== PF3D7_1238700 – BTB/POZ domain-containing protein, putative in Plasmodium falciparum ==

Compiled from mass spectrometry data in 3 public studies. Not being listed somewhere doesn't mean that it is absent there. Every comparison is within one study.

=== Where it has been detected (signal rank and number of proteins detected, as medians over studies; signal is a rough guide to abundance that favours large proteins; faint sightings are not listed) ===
- cultured cells; #2200 of 3800 (2 studies, 1900 to 2400)
- asexual blood stage (Plasmodium falciparum with Homo sapiens); #2800 of 5900 (1 study)
- gametocytes; #2600 of 4300 (1 study)